== 40S ribosomal protein S25 (XP_003129968.1), Sus scrofa ==

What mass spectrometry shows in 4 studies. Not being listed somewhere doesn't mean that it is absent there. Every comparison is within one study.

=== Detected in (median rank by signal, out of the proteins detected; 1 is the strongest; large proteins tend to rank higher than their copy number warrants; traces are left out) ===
muscle satellite cells; rank 120 of 2700 (1 study)
maxillary alveolar bone; rank 200 of 430 (1 study)
skeletal muscle (thigh); rank 430 of 1700 (1 study)
skeletal muscle (upper arm); rank 420 of 1600 (1 study)
skeletal muscle; rank 510 of 1800 (2 studies, 450 to 570)
heart; rank 600 of 1700 (1 study)
triceps brachii muscle; rank 460 of 950 (1 study)
biceps femoris muscle; rank 600 of 910 (1 study)